## PE O-16:1_18:1

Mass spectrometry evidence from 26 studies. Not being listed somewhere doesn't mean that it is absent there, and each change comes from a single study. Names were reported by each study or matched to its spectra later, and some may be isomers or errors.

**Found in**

  MIA PaCa-2 cells (Homo sapiens) — 3 studies
  PANC-1 cells (Homo sapiens) — 2 studies
  heart (Mus musculus) — 2 studies
  liver (Mus musculus) — 2 studies
  17CM98 cells (Canis lupus familiaris) — 1 study
  Abram cells (Canis lupus familiaris) — 1 study
  Angus cells (Canis lupus familiaris) — 1 study
  Bliley cells (Canis lupus familiaris) — 1 study
  C2 cells (Canis lupus familiaris) — 1 study
  CML10C2 cells (Canis lupus familiaris) — 1 study
  CML6M cells (Canis lupus familiaris) — 1 study
  CMT12 cells (Canis lupus familiaris) — 1 study
  CMT27 cells (Canis lupus familiaris) — 1 study
  CTAC cells (Canis lupus familiaris) — 1 study
  Cindy-HSA cells (Canis lupus familiaris) — 1 study
  D17 cells (Canis lupus familiaris) — 1 study
  DH82 cells (Canis lupus familiaris) — 1 study
  Den-HSA cells (Canis lupus familiaris) — 1 study
  Gracie cells (Canis lupus familiaris) — 1 study
  HMPOS cells (Canis lupus familiaris) — 1 study
  Jones cells (Canis lupus familiaris) — 1 study
  Kinsey cells (Canis lupus familiaris) — 1 study
  McKinley cells (Canis lupus familiaris) — 1 study
  Moresco cells (Canis lupus familiaris) — 1 study
  Nike cells (Canis lupus familiaris) — 1 study
  OS24 cells (Canis lupus familiaris) — 1 study
  OSA8 cells (Canis lupus familiaris) — 1 study
  PARKS cells (Canis lupus familiaris) — 1 study
  SB cells (Canis lupus familiaris) — 1 study
  STSA-1 cells (Canis lupus familiaris) — 1 study
  Tyler1 cells (Canis lupus familiaris) — 1 study
  Tyler2 cells (Canis lupus familiaris) — 1 study
  Yamane cells (Canis lupus familiaris) — 1 study
  skeletal muscle (Danio rerio) — 1 study
  whole body (Haemonchus contortus) — 1 study
  HEK293 cells (Homo sapiens) — 1 study
  tongue (Homo sapiens) — 1 study
  blood plasma (Homo sapiens) — 1 study
  A549 cells (Homo sapiens) — 1 study
  A549 cells (Homo sapiens with Rickettsia parkeri) — 1 study
  feces (Homo sapiens) — 1 study
  HCT116 spheroids (Homo sapiens) — 1 study
  HT-29 spheroids (Homo sapiens) — 1 study
  subcutaneous adipocytes (Homo sapiens) — 1 study
  blood (Homo sapiens) — 1 study
  RCC4 cells (Homo sapiens) — 1 study
  dorsolateral prefrontal cortex (Homo sapiens) — 1 study
  adipocyte spheroids (Homo sapiens) — 1 study
  C2C12 cells (Mus musculus) — 1 study
  adrenal gland (Mus musculus) — 1 study
  brain (Mus musculus) — 1 study
  brown adipose tissue (Mus musculus) — 1 study
  ear skin (Mus musculus) — 1 study
  eye (Mus musculus) — 1 study
  feces (Mus musculus) — 1 study
  kidney (Mus musculus) — 1 study
  skeletal muscle (Mus musculus) — 1 study
  small intestine (Mus musculus) — 1 study
  testis (Mus musculus) — 1 study
  white adipose tissue (Mus musculus) — 1 study
  retina (Mus musculus) — 1 study
  lung airways (Mus musculus) — 1 study
  lung (Mus musculus) — 1 study
  lung (Mus musculus with Mycobacterium tuberculosis) — 1 study
  adipose tissue (Mus musculus) — 1 study
  blood plasma (Mus musculus) — 1 study
  blood plasma (Rattus norvegicus) — 1 study